## Proteins near TurboID-tagged IFNAR2 in unstimulated human MRC-5/hTERT lung fibroblasts

IFNAR2 is the high-affinity binding chain of the type I interferon receptor and associates with JAK1 and STAT2. In this experiment, hTERT-immortalised lung fibroblasts stably expressed IFNAR2 fused to the biotin ligase TurboID. Without interferon, cells were given biotin for 15 min and labelled proteins were enriched on streptavidin. A plasma-membrane-targeted Lyn11-GFP-TurboID line is the reference.

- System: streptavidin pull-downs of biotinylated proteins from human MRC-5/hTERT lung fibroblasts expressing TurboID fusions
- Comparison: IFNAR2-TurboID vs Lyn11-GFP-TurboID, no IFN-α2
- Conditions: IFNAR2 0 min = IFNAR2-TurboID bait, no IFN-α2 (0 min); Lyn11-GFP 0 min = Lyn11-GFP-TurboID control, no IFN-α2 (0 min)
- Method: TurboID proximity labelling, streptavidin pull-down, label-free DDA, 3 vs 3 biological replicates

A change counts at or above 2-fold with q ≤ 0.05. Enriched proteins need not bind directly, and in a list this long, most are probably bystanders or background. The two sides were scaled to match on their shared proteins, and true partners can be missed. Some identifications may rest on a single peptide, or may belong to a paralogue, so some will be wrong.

Of 1047 proteins compared, 255 were enriched.

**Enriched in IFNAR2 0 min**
IPO7 (Importin-7) [O95373]: 44-fold, 3/3 agree, q=7e-05; NUP214 (Nuclear pore complex protein Nup214) [P35658]: 38-fold, 3/3 agree, q=0.0002; KPNB1 (Importin subunit beta-1) [Q14974]: 36-fold, 3/3 agree, q=0.0003; GIGYF2 (GRB10-interacting GYF protein 2) [Q6Y7W6]: 34-fold, 3/3 agree, q=0.0004; SRPRA (Signal recognition particle receptor subunit alpha) [P08240]: 33-fold, 3/3 agree, q=0.003; ATXN2L (Ataxin-2-like protein) [Q8WWM7]: 28-fold, 3/3 agree, q=0.0009; LIMA1 (LIM domain and actin-binding protein 1) [Q9UHB6]: 28-fold, 3/3 agree, q=0.0002; KLC1 (Kinesin light chain 1) [Q07866]: 26-fold, 3/3 agree, q=0.03; LUZP1 (Leucine zipper protein 1) [Q86V48]: 24-fold, 3/3 agree, q=0.0005; ASCC2 (Activating signal cointegrator 1 complex subunit 2) [Q9H1I8]: 23-fold, 3/3 agree, q=0.0004; TBK1 (Serine/threonine-protein kinase TBK1) [Q9UHD2]: 21-fold, 3/3 agree, q=0.0004; SF3B3 (Splicing factor 3B subunit 3) [Q15393]: 21-fold, 3/3 agree, q=0.01; TRIP4 (Activating signal cointegrator 1) [Q15650]: 20-fold, 3/3 agree, q=0.0003; SNX18 (Sorting nexin-18) [Q96RF0]: 20-fold, 3/3 agree, q=0.02; ALDH18A1 (Delta-1-pyrroline-5-carboxylate synthase) [P54886]: 18-fold, 3/3 agree, q=0.0005; FKBP15 (FK506-binding protein 15) [Q5T1M5]: 17-fold, 3/3 agree, q=0.0009; NEK9 (Serine/threonine-protein kinase Nek9) [Q8TD19]: 16-fold, 3/3 agree, q=0.003; NAT10 (RNA cytidine acetyltransferase) [Q9H0A0]: 16-fold, 3/3 agree, q=0.004; EDC3 (Enhancer of mRNA-decapping protein 3) [Q96F86]: 15-fold, 3/3 agree, q=0.002; STAT1 (Signal transducer and activator of transcription 1-alpha/beta) [P42224]: 15-fold, 3/3 agree, q=0.002; PIK3C2A (Phosphatidylinositol 4-phosphate 3-kinase C2 domain-containing subunit alpha) [O00443]: 14-fold, 3/3 agree, q=0.001.
IGF2BP3 (Insulin-like growth factor 2 mRNA-binding protein 3) [O00425]: 14-fold, 3/3 agree, q=0.002; CD2AP (CD2-associated protein) [Q9Y5K6]: 14-fold, 3/3 agree, q=0.04; TNRC6A (Trinucleotide repeat-containing gene 6A protein) [Q8NDV7]: 14-fold, 3/3 agree, q=0.0008; LBR (Delta(14)-sterol reductase LBR) [Q14739]: 13-fold, 3/3 agree, q=0.0007; CAP1 (Adenylyl cyclase-associated protein 1) [Q01518]: 13-fold, 3/3 agree, q=0.0002; MAP1B (Microtubule-associated protein 1B) [P46821]: 12-fold, 3/3 agree, q=0.0008; SRPRB (Signal recognition particle receptor subunit beta) [Q9Y5M8]: 12-fold, 3/3 agree, q=0.0002; CORO1B (Coronin-1B) [Q9BR76]: 12-fold, 3/3 agree, q=0.0008; CEP170 (Centrosomal protein of 170 kDa) [Q5SW79]: 12-fold, 3/3 agree, q=0.002; DYNC1H1 (Cytoplasmic dynein 1 heavy chain 1) [Q14204]: 11-fold, 3/3 agree, q=0.005; STAT2 (Signal transducer and activator of transcription 2) [P52630]: 11-fold, 3/3 agree, q=4e-05; PCCB (Propionyl-CoA carboxylase beta chain, mitochondrial) [P05166]: 11-fold, 3/3 agree, q=0.005; EIF4G1 (Eukaryotic translation initiation factor 4 gamma 1) [Q04637]: 10-fold, 3/3 agree, q=0.0003; PSMD3 (26S proteasome non-ATPase regulatory subunit 3) [O43242]: 10-fold, 3/3 agree, q=0.001; SRP54 (Signal recognition particle subunit SRP54) [P61011]: 10-fold, 3/3 agree, q=0.02; MAP4 (Microtubule-associated protein 4) [P27816]: 10-fold, 3/3 agree, q=4e-05; COPZ1 (Coatomer subunit zeta-1) [P61923]: 9.7-fold, 3/3 agree, q=0.002; WIPI2 (WD repeat domain phosphoinositide-interacting protein 2) [Q9Y4P8]: 9.5-fold, 3/3 agree, q=0.0005; TMOD3 (Tropomodulin-3) [Q9NYL9]: 9.5-fold, 3/3 agree, q=0.01; SEC24B (Protein transport protein Sec24B) [O95487]: 9.5-fold, 3/3 agree, q=0.001; ARFGAP2 (ADP-ribosylation factor GTPase-activating protein 2) [Q8N6H7]: 9.4-fold, 3/3 agree, q=0.03.
DERL1 (Derlin-1) [Q9BUN8]: 9.1-fold, 3/3 agree, q=0.003; GAK (Cyclin-G-associated kinase) [O14976]: 8.9-fold, 3/3 agree, q=0.0005; NUDC (Nuclear migration protein nudC) [Q9Y266]: 8.7-fold, 3/3 agree, q=0.002; ASCC3 (Activating signal cointegrator 1 complex subunit 3) [Q8N3C0]: 8.7-fold, 3/3 agree, q=6e-05; ARMC9 (LisH domain-containing protein ARMC9) [Q7Z3E5]: 8.6-fold, 3/3 agree, q=0.003; VIM (Vimentin) [P08670]: 8.5-fold, 3/3 agree, q=6e-05; SNRPD1 (Small nuclear ribonucleoprotein Sm D1) [P62314]: 8.4-fold, 3/3 agree, q=0.02; CAMK2D (Calcium/calmodulin-dependent protein kinase type II subunit delta) [Q13557]: 8.2-fold, 3/3 agree, q=0.008; TRIM25 (E3 ubiquitin/ISG15 ligase TRIM25) [Q14258]: 7.9-fold, 3/3 agree, q=0.0001; MCCC1 (Methylcrotonoyl-CoA carboxylase subunit alpha, mitochondrial) [Q96RQ3]: 7.8-fold, 3/3 agree, q=0.0002; KIF5B (Kinesin-1 heavy chain) [P33176]: 7.5-fold, 3/3 agree, q=6e-05; USP7 (Ubiquitin carboxyl-terminal hydrolase 7) [Q93009]: 7.5-fold, 3/3 agree, q=0.003; PLEC (Plectin) [Q15149]: 7.3-fold, 3/3 agree, q=0.001; DNAJC13 (DnaJ homolog subfamily C member 13) [O75165]: 7.2-fold, 3/3 agree, q=0.002; XAB2 (Pre-mRNA-splicing factor SYF1) [Q9HCS7]: 7.1-fold, 3/3 agree, q=0.004; PARK7 (Parkinson disease protein 7) [Q99497]: 7-fold, 2/2 agree, q=0.02; FLNA (Filamin-A) [P21333]: 6.9-fold, 3/3 agree, q=4e-05; PCBP2 (Poly(rC)-binding protein 2) [Q15366]: 6.9-fold, 3/3 agree, q=0.001; WASHC5 (WASH complex subunit 5) [Q12768]: 6.8-fold, 3/3 agree, q=0.002; ATP6V1A (V-type proton ATPase catalytic subunit A) [P38606]: 6.8-fold, 3/3 agree, q=0.003; MYO9B (Unconventional myosin-IXb) [Q13459]: 6.3-fold, 3/3 agree, q=0.03.
MRE11 (Double-strand break repair protein MRE11) [P49959]: 6-fold, 3/3 agree, q=0.008; HDLBP (Vigilin) [Q00341]: 6-fold, 3/3 agree, q=0.0002; NONO (Non-POU domain-containing octamer-binding protein) [Q15233]: 5.9-fold, 3/3 agree, q=0.0006; INF2 (Inverted formin-2) [Q27J81]: 5.7-fold, 3/3 agree, q=0.006; MYH9 (Myosin-9) [P35579]: 5.6-fold, 3/3 agree, q=0.0007; AKAP13 (A-kinase anchor protein 13) [Q12802]: 5.4-fold, 3/3 agree, q=0.04; EFHD2 (EF-hand domain-containing protein D2) [Q96C19]: 5.4-fold, 3/3 agree, q=0.01; HNRNPA1 (Heterogeneous nuclear ribonucleoprotein A1) [P09651]: 5.3-fold, 3/3 agree, q=0.001; UBAP2L (Ubiquitin-associated protein 2-like) [Q14157]: 5.2-fold, 3/3 agree, q=0.03; AK5 (Adenylate kinase isoenzyme 5) [Q9Y6K8]: 5.2-fold, 3/3 agree, q=0.003; FLNC (Filamin-C) [Q14315]: 5.1-fold, 3/3 agree, q=0.004; UPF1 (Regulator of nonsense transcripts 1) [Q92900]: 4.9-fold, 3/3 agree, q=0.002; WASHC2C (WASH complex subunit 2C) [Q9Y4E1]: 4.7-fold, 3/3 agree, q=0.02; CDC37 (Hsp90 co-chaperone Cdc37) [Q16543]: 4.4-fold, 3/3 agree, q=0.04; PALM2AKAP2 (PALM2-AKAP2 fusion protein) [Q9Y2D5]: 4.4-fold, 3/3 agree, q=0.001; LMO7 (LIM domain only protein 7) [Q8WWI1]: 4.4-fold, 3/3 agree, q=0.0007; GSPT2 (Eukaryotic peptide chain release factor GTP-binding subunit ERF3B) [Q8IYD1]: 4.3-fold, 3/3 agree, q=0.001; PSMC5 (26S proteasome regulatory subunit 8) [P62195]: 4.3-fold, 3/3 agree, q=0.03; RPL32 (Large ribosomal subunit protein eL32) [P62910]: 4-fold, 3/3 agree, q=0.007; PC (Pyruvate carboxylase, mitochondrial) [P11498]: 4-fold, 3/3 agree, q=0.0002; PPP1R12A (Protein phosphatase 1 regulatory subunit 12A) [O14974]: 4-fold, 3/3 agree, q=0.0005.
SQSTM1 (Sequestosome-1) [Q13501]: 4-fold, 3/3 agree, q=0.008; BLTP3B (Bridge-like lipid transfer protein family member 3B) [A0JNW5]: 4-fold, 3/3 agree, q=0.007; AHNAK2 (Protein AHNAK2) [Q8IVF2]: 3.9-fold, 3/3 agree, q=0.005; AFTPH (Aftiphilin) [Q6ULP2]: 3.8-fold, 3/3 agree, q=0.005; IRAK4 (Interleukin-1 receptor-associated kinase 4) [Q9NWZ3]: 3.7-fold, 3/3 agree, q=0.01; GSPT1 (Eukaryotic peptide chain release factor GTP-binding subunit ERF3A) [P15170]: 3.5-fold, 3/3 agree, q=0.0006; RPS16 (Small ribosomal subunit protein uS9) [P62249]: 3.5-fold, 3/3 agree, q=0.003; BMP2K (BMP-2-inducible protein kinase) [Q9NSY1]: 3.5-fold, 3/3 agree, q=0.02; COPA (Coatomer subunit alpha) [P53621]: 3.4-fold, 3/3 agree, q=0.004; HSPB1 (Heat shock protein beta-1) [P04792]: 3.4-fold, 3/3 agree, q=0.005; WIPI1 (WD repeat domain phosphoinositide-interacting protein 1) [Q5MNZ9]: 3.4-fold, 3/3 agree, q=0.03; CAST (Calpastatin) [P20810]: 3.4-fold, 3/3 agree, q=0.05; AP3D1 (AP-3 complex subunit delta-1) [O14617]: 3.4-fold, 3/3 agree, q=0.003; EIF4G2 (Eukaryotic translation initiation factor 4 gamma 2) [P78344]: 3.4-fold, 3/3 agree, q=0.004; RAB11FIP5 (Rab11 family-interacting protein 5) [Q9BXF6]: 3.3-fold, 3/3 agree, q=0.0009; SYNRG (Synergin gamma) [Q9UMZ2]: 3.2-fold, 3/3 agree, q=0.02; CALD1 (Caldesmon) [Q05682]: 3.2-fold, 3/3 agree, q=0.0003; SEC22B (Vesicle-trafficking protein SEC22b) [O75396]: 3.1-fold, 3/3 agree, q=0.007; RTN4 (Reticulon-4) [Q9NQC3]: 3-fold, 3/3 agree, q=0.01; MYLK (Myosin light chain kinase, smooth muscle) [Q15746]: 2.9-fold, 3/3 agree, q=0.002; STAT3 (Signal transducer and activator of transcription 3) [P40763]: 2.9-fold, 3/3 agree, q=0.01.
PFN1 (Profilin-1) [P07737]: 2.8-fold, 3/3 agree, q=0.03; PPP1R18 (Phostensin) [Q6NYC8]: 2.7-fold, 3/3 agree, q=0.01; PEA15 (Astrocytic phosphoprotein PEA-15) [Q15121]: 2.7-fold, 3/3 agree, q=0.03; SPAG9 (C-Jun-amino-terminal kinase-interacting protein 4) [O60271]: 2.6-fold, 3/3 agree, q=0.001; STIM1 (Stromal interaction molecule 1) [Q13586]: 2.5-fold, 3/3 agree, q=0.003; PRDX1 (Peroxiredoxin-1) [Q06830]: 2.5-fold, 3/3 agree, q=0.01; TANK (TRAF family member-associated NF-kappa-B activator) [Q92844]: 2.5-fold, 3/3 agree, q=0.02; HNRNPK (Heterogeneous nuclear ribonucleoprotein K) [P61978]: 2.5-fold, 3/3 agree, q=0.009; WASHC2A (WASH complex subunit 2A) [Q641Q2]: 2.5-fold, 3/3 agree, q=0.0008; RPL14 (Large ribosomal subunit protein eL14) [P50914]: 2.5-fold, 3/3 agree, q=0.01; ZFYVE1 (Zinc finger FYVE domain-containing protein 1) [Q9HBF4]: 2.5-fold, 3/3 agree, q=0.004; DBNL (Drebrin-like protein) [Q9UJU6]: 2.5-fold, 3/3 agree, q=0.02; TRIP12 (E3 ubiquitin-protein ligase TRIP12) [Q14669]: 2.4-fold, 3/3 agree, q=0.003; H2AC11 (Histone H2A type 1) [P0C0S8]: 2.4-fold, 3/3 agree, q=0.009; XRN1 (5'-3' exoribonuclease 1) [Q8IZH2]: 2.4-fold, 3/3 agree, q=0.003; PIK3C3 (Phosphatidylinositol 3-kinase catalytic subunit type 3) [Q8NEB9]: 2.4-fold, 3/3 agree, q=0.04; PDAP1 (28 kDa heat- and acid-stable phosphoprotein) [Q13442]: 2.4-fold, 3/3 agree, q=0.05; PKN1 (Serine/threonine-protein kinase N1) [Q16512]: 2.4-fold, 3/3 agree, q=0.05; CORO1C (Coronin-1C) [Q9ULV4]: 2.3-fold, 3/3 agree, q=0.003; CTTN (Src substrate cortactin) [Q14247]: 2.3-fold, 3/3 agree, q=0.0005; LPIN1 (Phosphatidate phosphatase LPIN1) [Q14693]: 2.3-fold, 3/3 agree, q=0.03.
ACTN1 (Alpha-actinin-1) [P12814]: 2.2-fold, 3/3 agree, q=0.02; TUBA1A (Tubulin alpha-1A chain) [Q71U36]: 2.2-fold, 3/3 agree, q=0.04; PDLIM1 (PDZ and LIM domain protein 1) [O00151]: 2-fold, 3/3 agree, q=0.02.

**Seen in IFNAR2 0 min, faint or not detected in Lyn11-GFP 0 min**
IFNAR2 (Interferon alpha/beta receptor 2) [P48551]: 3/3 replicates; EEF1D (Elongation factor 1-delta) [P29692]: 3/3 replicates; RANBP2 (E3 SUMO-protein ligase RanBP2) [P49792]: 3/3 replicates; ARFGEF1 (Brefeldin A-inhibited guanine nucleotide-exchange protein 1) [Q9Y6D6]: 3/3 replicates; NUP153 (Nuclear pore complex protein Nup153) [P49790]: 3/3 replicates; CHD4 (Chromodomain-helicase-DNA-binding protein 4) [Q14839]: 3/3 replicates; SUGP2 (SURP and G-patch domain-containing protein 2) [Q8IX01]: 3/3 replicates; SPECC1L (Cytospin-A) [Q69YQ0]: 3/3 replicates; RRBP1 (Ribosome-binding protein 1) [Q9P2E9]: 3/3 replicates; RBM14 (RNA-binding protein 14) [Q96PK6]: 3/3 replicates; NSF (Vesicle-fusing ATPase) [P46459]: 3/3 replicates; PRPF3 (U4/U6 small nuclear ribonucleoprotein Prp3) [O43395]: 3/3 replicates; SYMPK (Symplekin) [Q92797]: 3/3 replicates; HCFC1 (Host cell factor 1) [P51610]: 3/3 replicates; SNRPD2 (Small nuclear ribonucleoprotein Sm D2) [P62316]: 3/3 replicates; SRRM2 (Serine/arginine repetitive matrix protein 2) [Q9UQ35]: 3/3 replicates; TMPO (Lamina-associated polypeptide 2, isoforms beta/gamma) [P42167]: 3/3 replicates; SON (Protein SON) [P18583]: 3/3 replicates; MVP (Major vault protein) [Q14764]: 3/3 replicates; CKAP5 (Cytoskeleton-associated protein 5) [Q14008]: 3/3 replicates; SMARCD3 (SWI/SNF-related matrix-associated actin-dependent regulator of chromatin subfamily D member 3) [Q6STE5]: 3/3 replicates; ERLIN2 (Erlin-2) [O94905]: 3/3 replicates; THRAP3 (Thyroid hormone receptor-associated protein 3) [Q9Y2W1]: 3/3 replicates; MTDH (Protein LYRIC) [Q86UE4]: 3/3 replicates; EPRS1 (Bifunctional glutamate/proline--tRNA ligase) [P07814]: 3/3 replicates; SAFB (Scaffold attachment factor B1) [Q15424]: 3/3 replicates; NEK1 (Serine/threonine-protein kinase Nek1) [Q96PY6]: 3/3 replicates.
SF3B2 (Splicing factor 3B subunit 2) [Q13435]: 3/3 replicates; WNK1 (Serine/threonine-protein kinase WNK1) [Q9H4A3]: 3/3 replicates; SF3B1 (Splicing factor 3B subunit 1) [O75533]: 3/3 replicates; SLAIN2 (SLAIN motif-containing protein 2) [Q9P270]: 3/3 replicates; PRRC2C (Protein PRRC2C) [Q9Y520]: 3/3 replicates; COG1 (Conserved oligomeric Golgi complex subunit 1) [Q8WTW3]: 3/3 replicates; DYNC1LI2 (Cytoplasmic dynein 1 light intermediate chain 2) [O43237]: 3/3 replicates; LRRFIP1 (Leucine-rich repeat flightless-interacting protein 1) [Q32MZ4]: 3/3 replicates; GTF2I (General transcription factor II-I) [P78347]: 3/3 replicates; CRYBG1 (Beta/gamma crystallin domain-containing protein 1) [Q9Y4K1]: 3/3 replicates; SART1 (U4/U6.U5 tri-snRNP-associated protein 1) [O43290]: 3/3 replicates; ZFP91 (E3 ubiquitin-protein ligase ZFP91) [Q96JP5]: 3/3 replicates; UNC45A (Protein unc-45 homolog A) [Q9H3U1]: 3/3 replicates; ASCC1 (Activating signal cointegrator 1 complex subunit 1) [Q8N9N2]: 3/3 replicates; NEXN (Nexilin) [Q0ZGT2]: 3/3 replicates; NPM1 (Nucleophosmin) [P06748]: 3/3 replicates; ADNP (Activity-dependent neuroprotector homeobox protein) [Q9H2P0]: 3/3 replicates; ARHGEF17 (Rho guanine nucleotide exchange factor 17) [Q96PE2]: 3/3 replicates; IARS1 (Isoleucine--tRNA ligase, cytoplasmic) [P41252]: 3/3 replicates; CHAMP1 (Chromosome alignment-maintaining phosphoprotein 1) [Q96JM3]: 3/3 replicates; ZNF281 (Zinc finger protein 281) [Q9Y2X9]: 3/3 replicates; ARFGEF2 (Brefeldin A-inhibited guanine nucleotide-exchange protein 2) [Q9Y6D5]: 3/3 replicates; EXOSC10 (Exosome complex component 10) [Q01780]: 3/3 replicates; MED23 (Mediator of RNA polymerase II transcription subunit 23) [Q9ULK4]: 3/3 replicates; LARP1 (La-related protein 1) [Q6PKG0]: 3/3 replicates; EMD (Emerin) [P50402]: 3/3 replicates; RPAP3 (RNA polymerase II-associated protein 3) [Q9H6T3]: 3/3 replicates.
BCLAF1 (Bcl-2-associated transcription factor 1) [Q9NYF8]: 3/3 replicates; RASA1 (Ras GTPase-activating protein 1) [P20936]: 3/3 replicates; ANKRD17 (Ankyrin repeat domain-containing protein 17) [O75179]: 3/3 replicates; NOSIP (Nitric oxide synthase-interacting protein) [Q9Y314]: 3/3 replicates; PCNP (PEST proteolytic signal-containing nuclear protein) [Q8WW12]: 3/3 replicates; CSDE1 (Cold shock domain-containing protein E1) [O75534]: 3/3 replicates; HSP90AA1 (Heat shock protein HSP 90-alpha) [P07900]: 3/3 replicates; CCAR2 (Cell cycle and apoptosis regulator protein 2) [Q8N163]: 3/3 replicates; GATAD2B (Transcriptional repressor p66-beta) [Q8WXI9]: 3/3 replicates; SSH1 (Protein phosphatase Slingshot homolog 1) [Q8WYL5]: 3/3 replicates; CTTNBP2NL (CTTNBP2 N-terminal-like protein) [Q9P2B4]: 3/3 replicates; RPL34 (Large ribosomal subunit protein eL34) [P49207]: 3/3 replicates; SCFD2 (Sec1 family domain-containing protein 2) [Q8WU76]: 3/3 replicates; CEP350 (Centrosome-associated protein 350) [Q5VT06]: 3/3 replicates; UBR4 (E3 ubiquitin-protein ligase UBR4) [Q5T4S7]: 3/3 replicates; PPME1 (Protein phosphatase methylesterase 1) [Q9Y570]: 3/3 replicates; RAB3GAP2 (Rab3 GTPase-activating protein non-catalytic subunit) [Q9H2M9]: 3/3 replicates; MIDEAS (Mitotic deacetylase-associated SANT domain protein) [Q6PJG2]: 3/3 replicates; KDM3B (Lysine-specific demethylase 3B) [Q7LBC6]: 3/3 replicates; PRRC2A (Protein PRRC2A) [P48634]: 3/3 replicates; TSTD2 (Thiosulfate sulfurtransferase/rhodanese-like domain-containing protein 2) [Q5T7W7]: 3/3 replicates; G3BP1 (Ras GTPase-activating protein-binding protein 1) [Q13283]: 3/3 replicates; SPATS2L (SPATS2-like protein) [Q9NUQ6]: 3/3 replicates; DCTN1 (Dynactin subunit 1) [Q14203]: 3/3 replicates; SMAP (Small acidic protein) [O00193]: 3/3 replicates; NFIX (Nuclear factor 1 X-type) [Q14938]: 3/3 replicates; NR3C1 (Glucocorticoid receptor) [P04150]: 3/3 replicates.
TNRC6B (Trinucleotide repeat-containing gene 6B protein) [Q9UPQ9]: 3/3 replicates; STRAP (Serine-threonine kinase receptor-associated protein) [Q9Y3F4]: 3/3 replicates; EIF3C (Eukaryotic translation initiation factor 3 subunit C) [Q99613]: 3/3 replicates; SNX6 (Sorting nexin-6) [Q9UNH7]: 3/3 replicates; BRCC3 (Lys-63-specific deubiquitinase BRCC36) [P46736]: 3/3 replicates; PIH1D1 (PIH1 domain-containing protein 1) [Q9NWS0]: 3/3 replicates; ARHGEF28 (Rho guanine nucleotide exchange factor 28) [Q8N1W1]: 3/3 replicates; DNMT1 (DNA (cytosine-5)-methyltransferase 1) [P26358]: 3/3 replicates; DIDO1 (Death-inducer obliterator 1) [Q9BTC0]: 3/3 replicates; ERCC6L (DNA excision repair protein ERCC-6-like) [Q2NKX8]: 3/3 replicates; YTHDC2 (3'-5' RNA helicase YTHDC2) [Q9H6S0]: 3/3 replicates; ATP13A1 (Endoplasmic reticulum transmembrane helix translocase) [Q9HD20]: 3/3 replicates; PEX14 (Peroxisomal membrane protein PEX14) [O75381]: 3/3 replicates; ANKHD1 (Ankyrin repeat and KH domain-containing protein 1) [Q8IWZ3]: 3/3 replicates; SRP68 (Signal recognition particle subunit SRP68) [Q9UHB9]: 3/3 replicates; WASH3P (Putative WAS protein family homolog 3) [C4AMC7]: 3/3 replicates; ETF1 (Eukaryotic peptide chain release factor subunit 1) [P62495]: 3/3 replicates; SERBP1 (SERPINE1 mRNA-binding protein 1) [Q8NC51]: 3/3 replicates; SYNM (Synemin) [O15061]: 3/3 replicates; SVIL (Supervillin) [O95425]: 3/3 replicates; TRIM28 (Transcription intermediary factor 1-beta) [Q13263]: 3/3 replicates; DDX42 (ATP-dependent RNA helicase DDX42) [Q86XP3]: 3/3 replicates; NAA80 (N-alpha-acetyltransferase 80) [Q93015]: 3/3 replicates; OTUD4 (OTU domain-containing protein 4) [Q01804]: 3/3 replicates; SND1 (Staphylococcal nuclease domain-containing protein 1) [Q7KZF4]: 3/3 replicates; SART3 (Spliceosome associated factor 3, U4/U6 recycling protein) [Q15020]: 3/3 replicates; TFG (Protein TFG) [Q92734]: 3/3 replicates.
TP53BP1 (TP53-binding protein 1) [Q12888]: 3/3 replicates; ZNF148 (Zinc finger protein 148) [Q9UQR1]: 3/3 replicates; MYCBP2 (E3 ubiquitin-protein ligase MYCBP2) [O75592]: 3/3 replicates; ELP1 (Elongator complex protein 1) [O95163]: 3/3 replicates; DNAJC21 (DnaJ homolog subfamily C member 21) [Q5F1R6]: 3/3 replicates; GAPVD1 (GTPase-activating protein and VPS9 domain-containing protein 1) [Q14C86]: 3/3 replicates; ACIN1 (Apoptotic chromatin condensation inducer in the nucleus) [Q9UKV3]: 3/3 replicates; CHERP (Calcium homeostasis endoplasmic reticulum protein) [Q8IWX8]: 3/3 replicates; USO1 (General vesicular transport factor p115) [O60763]: 3/3 replicates; EIF4E2 (Eukaryotic translation initiation factor 4E type 2) [O60573]: 3/3 replicates; EDC4 (Enhancer of mRNA-decapping protein 4) [Q6P2E9]: 3/3 replicates; EIF3A (Eukaryotic translation initiation factor 3 subunit A) [Q14152]: 3/3 replicates; CSTF2 (Cleavage stimulation factor subunit 2) [P33240]: 3/3 replicates; CMTR1 (Cap-specific mRNA (nucleoside-2'-O-)-methyltransferase 1) [Q8N1G2]: 3/3 replicates; TPM4 (Tropomyosin alpha-4 chain) [P67936]: 3/3 replicates; NUP62 (Nuclear pore glycoprotein p62) [P37198]: 3/3 replicates; MAVS (Mitochondrial antiviral-signaling protein) [Q7Z434]: 3/3 replicates; U2SURP (U2 snRNP-associated SURP motif-containing protein) [O15042]: 3/3 replicates.

STAT1 and the kinase TBK1 lie close to the receptor chain even before stimulation. The list also holds a notable group of nuclear transport proteins (IPO7, KPNB1, NUP214, NUP153, RANBP2), together with mRNA regulators such as GIGYF2, EDC3, ATXN2L and TNRC6A.